**Chlorocebus sabaeus DPF2, Double PHD fingers 2**

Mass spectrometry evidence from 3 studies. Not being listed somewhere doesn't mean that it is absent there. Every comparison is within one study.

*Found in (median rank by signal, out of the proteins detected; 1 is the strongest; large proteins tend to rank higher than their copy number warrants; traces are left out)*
- COS-7 cells [rank 3000 of 7900 (1 study)]
- Vero E6 cells [rank 2500 of 5100 (2 studies, 1100 to 3900)]
- Vero E6 cells (Chlorocebus sabaeus with Severe acute respiratory syndrome coronavirus 2) [rank 2600 of 5200 (2 studies, 1200 to 3900)]